**LTF Lactotransferrin, Oryctolagus cuniculus**

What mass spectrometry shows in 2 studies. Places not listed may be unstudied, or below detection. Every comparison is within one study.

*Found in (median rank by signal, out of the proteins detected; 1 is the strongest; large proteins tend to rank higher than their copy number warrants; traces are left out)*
- seminal plasma; no. 36 of 460 (1 study)
- liver (Oryctolagus cuniculus with Rabbit haemorrhagic disease virus); no. 240 of 1200 (1 study)
- liver; no. 370 of 1100 (1 study)

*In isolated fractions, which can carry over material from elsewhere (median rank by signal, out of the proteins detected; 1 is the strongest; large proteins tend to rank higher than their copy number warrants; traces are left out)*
- sperm, membranes; no. 140 of 680 (1 study)